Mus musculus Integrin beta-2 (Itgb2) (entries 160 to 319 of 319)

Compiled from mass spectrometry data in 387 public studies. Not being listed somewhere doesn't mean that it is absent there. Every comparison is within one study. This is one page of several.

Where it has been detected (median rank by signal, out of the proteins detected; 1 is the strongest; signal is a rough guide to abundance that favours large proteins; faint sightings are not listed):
• ML-1 cells | no. 3900 of 7000 (1 study)
• nucleus accumbens | no. 3400 of 5400 (1 study)
• cerebellum | no. 3800 of 6000 (1 study)
• distal colon | no. 3800 of 6000 (1 study)
• left atrium | no. 3700 of 5500 (1 study)
• intestinal epithelial cells | no. 4300 of 7300 (1 study)
• proximal colon | no. 4000 of 5900 (1 study)
• skeletal muscle | no. 4000 of 6100 (2 studies, 2500 to 5500)
• MH22a cells | no. 4200 of 6300 (1 study)
• kidney | no. 4500 of 7300 (6 studies, 1500 to 5700)
• mini-oocytes | no. 4100 of 6000 (1 study)
• testis | no. 6100 of 9500 (2 studies, 5400 to 6800)

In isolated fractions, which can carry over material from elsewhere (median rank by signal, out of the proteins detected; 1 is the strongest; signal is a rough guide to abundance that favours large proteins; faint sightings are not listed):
• bone marrow-derived macrophages, phagosomes | no. 2 of 2100 (1 study)
• splenic dendritic cells, plasma membrane | no. 4 of 1400 (1 study)
• bone marrow-derived dendritic cells, phagosomes | no. 7 of 2300 (1 study)
• T-cell blasts, T-cell immunological synaptosomes | no. 21 of 3300 (1 study)
• cytotoxic T cells, extracellular vesicles | no. 14 of 1100 (2 studies, 6 to 22)
• T-cell blasts, exosomes | no. 24 of 3100 (1 study)
• COPI vesicles | no. 12 of 560 (1 study)
• bone marrow, membranes | no. 57 of 8500 (1 study)
• spleen, integral membranes | no. 48 of 2200 (1 study)
• M1 myeloid leukemia cells, cell surface | no. 30 of 800 (1 study)
• splenic dendritic cells, intracellular compartment | no. 57 of 1500 (1 study)
• induced regulatory T cells, cell surface | no. 76 of 2400 (1 study)
• T cells, extracellular vesicles | no. 53 of 620 (1 study)
• RAW264.7 cells, exosomes | no. 63 of 790 (1 study)
• bone marrow-derived macrophages, extracellular vesicles | no. 69 of 830 (1 study)
• lung, integral membranes | no. 130 of 2200 (1 study)
• bone marrow neutrophils, neutrophil extracellular traps | no. 190 of 4600 (1 study)
• bone marrow neutrophils, neutrophil extracellular traps (Mus musculus with SFTS virus) | no. 250 of 4200 (1 study)
• bone marrow c-Kit+ cells, culture medium | no. 130 of 1000 (1 study)
• lung, extracellular vesicles | no. 220 of 2600 (1 study)
• RAW264.7 cells, phagosomes | no. 260 of 2800 (1 study)
• RAW264.7 osteoclast-like cells, extracellular vesicles | no. 150 of 610 (1 study)
• macrophages, ribosomes | no. 240 of 1400 (1 study)
• blood plasma, extracellular vesicles | no. 190 of 670 (1 study)
• J774 macrophages, light membranes | no. 420 of 3100 (1 study)
• intestine, integral membranes | no. 360 of 1900 (1 study)
• bone marrow, cytoplasm | no. 770 of 7300 (1 study)
• bone marrow-derived macrophages, culture medium | no. 340 of 1200 (1 study)
• MH-S cells, extracellular vesicles | no. 660 of 4300 (1 study)
• gonadal white adipocytes, culture medium | no. 910 of 6900 (1 study)
• brain microvessels, microvascular fragments | no. 1800 of 9100 (1 study)
• lung, nuclear extract | no. 1900 of 7400 (1 study)
• small intestinal epithelial cells, membranes | no. 1900 of 6400 (1 study)

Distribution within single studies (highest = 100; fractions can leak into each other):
• lung 100, spleen 44, thymus 43
• cultured microglia 100, microglia 28, BV-2 cells 15
• bone marrow 100, spleen 61, lung 22, subcutaneous white adipose tissue 12, down to large intestine 3
• paw skin 100, sciatic nerve 80, dorsal spinal cord 33, dorsal root ganglion 23
• fractions of 4T1 cells: motile vesicles 100, 2800 g pellet 26, blebbisomes 17, large extracellular vesicles 11, down to small extracellular vesicles 7

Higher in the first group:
• aorta arch of adult male Ldlr-/- mice | high-fat diet vs normal chow diet | quantified only in High-fat diet (n=5)
• blood plasma of haptoglobin-knockout mice | 12 days after Trypanosoma brucei brucei infection vs before infection, in haptoglobin-knockout mice | 1.6× (n=3)
• cytoplasmic fraction of bone marrow cells from INR leukemic mice co-cultured with bone marrow endothelial cells | Compound 27 Elovl1 inhibitor (5 days) vs vehicle | 2× (n=3)
• sorted CD45-intermediate B220-intermediate IgM-negative pro- and pre-B cell precursors from bone marrow of mice | leukemia with heterozygous mutant IL7R vs control pro/pre-B cells | 1.7× (n=3)
• brain of C57BL/6J mice | 4 weeks vs 1 week of age | 2.7× (n=9)
• bronchoalveolar lavage fluid of mice | LPS (48 h) vs unchallenged, wild type mice | 2.8×
• bronchoalveolar lavage fluid of mice | LPS (48 h) vs unchallenged, mannose receptor knockout mice | 3.8×
• interscapular brown adipose tissue of mice | high-fat diet vs normal chow diet | 2.1× (n=4)
• brown adipose tissue of mice | Emc3 knockout vs floxed control | 2× (n=3)
• colon of adult C57BL/6 mice | DSS-induced colitis vs healthy control | 2× (n=2)
• FFPE colon tissue of mice | DSS colitis vs untreated | 3× (n=3)
• corpus callosum of mice | lysolecithin lesion at 7 dpi vs no injection | 7.7× (n=4)
• corpus callosum of mice | lysolecithin lesion at 14 dpi vs no injection | 8.4× (n=5)
• distal colon of mice | treated vs untreated | 3.7× (n=8)
• epididymal visceral white adipose tissue of mice | 8 weeks high-fat diet vs 8 weeks regular chow | 5.8× (n=5)
• epididymal visceral white adipose tissue of mice | 4 weeks high-fat diet then 4 weeks chow vs 8 weeks regular chow | 7.9× (n=5)
• forepaws of mice | RDEB vs wild type, 3-4 weeks old | 9.1× (n=3)
• medium conditioned for 24 h by gonadal white adipose tissue adipocytes from high-fat-diet-fed mice | medium from Atg7 knockout adipocytes vs medium from wild type adipocytes, both on high-fat diet | 2.8× (n=4)
• heart tissue of mice | heterozygous Chchd10 mutant knock-in vs wild type | 2× (n=4)
• neutrophils differentiated from mouse Hoxb8 cells for 4 days vs mouse Hoxb8 cell-derived progenitors, before differentiation | day 4 neutrophils vs day 0 progenitors, control cells | 37× (n=3)
• intestinal epithelial cells isolated from the colon of mice | wild-type Citrobacter rodentium infection vs uninfected | 1.7× (n=2)
• kidney of adult mice | unilateral ureteral obstruction vs sham operation | quantified only in UUO (n=5)
• kidney of male mice | ischemia-reperfusion injury vs sham, both on control diet | 1.8× (n=3)
• extracted fraction of kidneys from mice | Pkd1nl/nl vs wild type | 7.1× (n=4)
• kidney of mice with hepatocyte-specific Uox deletion and control mice | liver-specific Uox knockout vs control | 3.6× (n=6)
• left ventricle of adult mice | high-fat diet, L-NAME and chronic hypoxia vs standard chow diet | 1.9× (n=5)
• left ventricle of adult mice | chronic hypoxia added to high-fat diet and L-NAME vs high-fat diet and L-NAME alone | 1.9× (n=5)
• liver of mice | CDAHFD vs regular chow | 2.8× (n=6)
• liver of male C57BL/6 mice | CCl4 vs olive oil control | 1.9× (n=3)
• livers of adult female mice after 24 h fasting | hepatocyte Tsc1 knockout with RagA GTP vs wild type | 1.4× (n=4)
• liver of mice | advanced NASH (fibrotic) vs normal | 2.1× (n=8)
• peptidisc membrane protein library from liver of mice | high-fat diet with ethanol in drinking water vs untreated | 14× (n=3)
• liver of adult male CD2F1 mice | C26 tumour-bearing cachexia vs PBS control, both vehicle-treated | 2.1× (n=4)
• liver of adult male mice | fast food-mimicking diet vs low-fat diet, both at 22 °C for 16 weeks | 1.9× (n=6)
• liver of adult male mice | fast food-mimicking diet vs low-fat diet, both at 22 °C for 24 weeks | 2.4× (n=6)
• lungs of adult mice with doxycycline-inducible Nedd4-2 deletion in lung epithelial cells and littermate controls | Nedd4-2 conditional knockout vs control, both on vehicle food | 1.9× (n=8)
• lung of adult male C57BL/6 mice | LPS vs saline control | 5× (n=3)
• lung of adult male C57BL/6 mice | LPS plus insulin vs saline control | 4.5× (n=3)
• lung tissue of mice | bleomycin vs saline, in Vcan heterozygous mice | 2.6× (n=3)
• lungs of adult female Balb/c mice | 4T1 tumor-bearing sham-irradiated vs non-tumor-bearing control | 2.4× (n=4)
• lung of mice | Bothrops jararaca venom (3 h) vs saline | 1.7× (n=6)
• cultured primary mouse mast cells | IL-4 vs untreated | 3.7× (n=4)
• cultured primary mouse mast cells | IgE and IL-4 vs untreated | 4.3× (n=4)
• cultured primary mouse mast cells | IL-4 and IL-33 vs untreated | 4.2× (n=4)
• cultured primary mouse mast cells | IgE, IL-4 and IL-33 vs untreated | 3.3× (n=4)
• purified monocytic myeloid-derived suppressor cells differentiated ex vivo from bone marrow of C57BL/6 mice vs ex vivo differentiated bone marrow-derived myeloid cells of C57BL/6 mice cultured in B16F0-MCSF conditioned medium | monocytic MDSC vs TAM | 2× (n=3)
• pancreas of mice | cerulein-induced acute pancreatitis vs sham | 4.1× (n=6)
• proximal colon of mice | treated vs untreated | 4.7× (n=8)
• serum-free conditioned medium of mouse RAW264.7 macrophage cells | DMXAA (4 h) vs DMSO | 2× (n=3)
• phagosomes isolated from RAW264.7 mouse macrophages | IFN-γ activation vs resting | 2.1× (n=3)
• RAW264.7-Dox-Cas9 mouse macrophage cells with Cas9 induced by doxycycline | LPS vs untreated, in ROSA control knockout cells | 1.6× (n=3)
• microvesicles isolated from culture medium of mouse RAW 264.7 macrophages | Mycobacterium abscessus infection vs uninfected | 1.6× (n=3)
• right ventricle of mice | Pkp2 conditional knockout vs control | 2.1× (n=5)
• right ventricle of adult mice | high-fat diet, L-NAME and chronic hypoxia vs standard chow diet | 2.6× (n=4)
• sorted male germ cells from mouse testis | round spermatids vs late diplotene spermatocytes | quantified only in Round spermatids (n=3)
• sciatic nerve of 4-week-old male mice | spared nerve injury vs sham surgery, 14 days after | 1.7× (n=6)
• back skin of adult mice | imiquimod with vehicle gel vs vehicle gel only | 7.2× (n=6)
• spleen of C57BL/6J mice | 4 weeks vs 1 week of age | 2.5× (n=10)
• flow-sorted splenic CD4+ T cells from Plasmodium chabaudi-infected mice at day 6 of infection | activated (CD11a-positive) vs control (CD11a-negative) CD4+ T cells, in wild-type mice | 1.9× (n=3)
• flow-sorted splenic CD4+ T cells from Plasmodium chabaudi-infected mice at day 6 of infection | activated (CD11a-positive) vs control (CD11a-negative) CD4+ T cells, in P2rx7 knockout mice | 2.3× (n=3)
• superior mesenteric artery of 14-week-old mice | smooth muscle-specific LRP1 knockout vs wild type | 3.2× (n=4)
• testis of 11-month-old male mice | human aromatase overexpression (AROM+) vs wild type | quantified only in AROM+ (n=3)
• visceral white adipose tissue of adult male C57BL/6 mice | high-fat diet vs control diet | 3.2× (n=6)
• visceral white adipose tissue of adult male C57BL/6 mice | high-fat diet in low responders vs control diet | 1.8× (n=6)

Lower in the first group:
• FACS-sorted blood progenitor cells from mice | GATA-2 -77 enhancer mutant vs wild type | 1.7× (n=3)
• activated CD8+ T cells from mice | NAE1 knockout vs wild type | 1.5× (n=4)
• activated CD8+ T cells from mice | MLN4924 vs untreated wild type | 1.6× (n=4)
• immortalized bone-marrow-derived macrophages from mice | Pam3CSK4 priming then transfected Kdo2-lipid A vs untreated | 1.6× (n=3)
• immortalized mouse macrophages (wild type) | LPS (6 h) vs untreated | 2.4× (n=3)
• immortalized mouse macrophages (wild type) | LPS (24 h) vs untreated | 1.8× (n=3)
• immortalized mouse macrophages with CRISPR MARCKS knockout | LPS (6 h) vs untreated, in MARCKS knockout cells | 1.8× (n=3)
• immortalized mouse macrophages with CRISPR MARCKS knockout | LPS (24 h) vs untreated, in MARCKS knockout cells | 1.6× (n=3)
• inguinal white adipose tissue of adult male C57BL/6J mice | high-fat diet-induced obesity vs chow-fed control | 2× (n=5)
• extracellular vesicles from J774 mouse macrophage cultures | Coxiella burnetii infection vs uninfected | 2.6×
• kidney of C57BL/6J mice | 4 weeks vs 1 week of age | 2.3× (n=10)
• liver of male C57BL/6 mice | NPLC0393 vs no NPLC0393, both with CCl4 | 1.6× (n=3)
• liver of C57BL/6J mice | 4 weeks vs 1 week of age | 2.3× (n=10)
• liver of female Lal-/- (lysosomal acid lipase-deficient) mice | lanifibranor (30 mg/kg, 21 days) vs vehicle | 2× (n=4)
• lungs of adult mice with doxycycline-inducible Nedd4-2 deletion in lung epithelial cells and littermate controls | pirfenidone vs vehicle in Nedd4-2 conditional knockout mice | 1.6× (n=8)
• mouse macrophages in culture | Neisseria OMVs (50 µg/mL, 24 h) vs PBS | 1.5× (n=3)
• extracellular vesicles from mouse macrophage cultures | Ba-EVs (periodontitis model) vs control EVs | 1.5× (n=3)
• primary hepatocytes isolated from liver of adult male C57BL/6NTac mice and 2D-cultured vs liver of adult male C57BL/6NTac mice | 24 h 2D culture of primary hepatocytes vs whole liver | 4.4× (n=8)
• back skin of adult mice | zileuton vs vehicle gel, both with imiquimod | 1.6× (n=6)
• back skin of adult mice | cligosiban vs vehicle gel, both with imiquimod | 1.7× (n=6)
• subcutaneous white adipose tissue of male C57BL/6J mice | cold (5 °C) vs thermoneutral (30 °C), 3 weeks | 1.7× (n=5)

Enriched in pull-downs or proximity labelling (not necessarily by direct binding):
• Strep-Tactin pull-downs from short-term expanded primary CD4+ T cells of mice | CD5-OST pull-down vs wild-type control pull-down, not stimulated | 2.9× (n=3)
• Strep-Tactin pull-downs from short-term expanded primary CD4+ T cells of mice | CD5-OST pull-down vs wild-type control pull-down, anti-CD3 and anti-CD4 stimulation for 30 s | 2.4× (n=3)
• Strep-Tactin pull-downs from primary CD4+ T cells of mice | CD2-OST pull-down vs untagged wild-type control, non-stimulated | 3.6× (n=3)
• Strep-Tactin pull-downs from primary CD4+ T cells of mice | CD2-OST pull-down vs untagged wild-type control, both after 5 min anti-CD2 stimulation | 2.8× (n=3)
• streptavidin pull-downs of biotin-tagged proteins from OT-1 CD8+ T cells on DNA tension probe surfaces presenting pMHC N4 | lock-HRP conjugate vs unlinked lock and HRP mixture, on pMHC N4 probes | 4.3× (n=3)
• streptavidin pull-downs from mouse MuTuDC dendritic cells expressing TurboID-IRAP | biotin added vs no biotin, after yeast cell uptake | 11× (n=4)

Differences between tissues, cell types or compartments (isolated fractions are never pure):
• extracellular vesicles from mouse 4T1 breast cancer cells | MoVes vs small EVs | 16× higher (n=3)
• extracellular vesicles from mouse 4T1 breast cancer cells | MoVes vs large EVs | 7.6× higher (n=3)
• Mus musculus bone marrow monocytes | CD11b-high vs CD11b-low precursors, both from control mice | 2.1× higher (n=4)
• Mus musculus | isolated brain endothelial cells vs full brain tissue | 4.3× higher (n=4)
• Mus musculus | GFP-positive interneurons vs GFP-negative cells, both sham | 1.7× higher (n=6)
• Mus musculus | kidney vs brain | 1.4× lower (n=2)
• Mus musculus | lung vs kidney | quantified only in lung (n=3)
• Mus musculus membranes | lung vs liver | 410× higher (n=3)
• Mus musculus nuclear extract | lung vs liver, ZT7 | 11× higher (n=3)
• Mus musculus nuclear extract | lung vs liver, ZT10 | 5.7× higher (n=3)
• Mus musculus | sorted mast cells vs total peritoneal exudate cells | 4.1× lower (n=6)
• Mus musculus | preCFU-E vs preMegE, both wild type | 2× lower (n=3)
• heart tissue of mice | right atrium vs right ventricle | 2.2× higher (n=3)
• Mus musculus T-cell blasts | TIS vs parental cell lysate | 29× higher (n=3)
• Mus musculus T-cell blasts | exosomes vs parental cell lysate | 34× higher (n=3)
• Mus musculus T-cell blasts | TIS vs parental cell lysate | 37× higher (n=3)
• Mus musculus T-cell blasts | exosomes vs parental cell lysate | 26× higher (n=3)

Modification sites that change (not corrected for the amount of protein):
• S758 phosphorylation (P11835): mouse Ba/F3 pro-B cells expressing JAK2 | JAK2 V617F vs wild-type JAK2, both untreated | quantified only in WT untreated (n=4)
• S758 phosphorylation (P11835): mouse Ba/F3 pro-B cells expressing JAK2 | ruxolitinib and EPO vs EPO alone, wild-type JAK2 | 2.2× lower (n=4)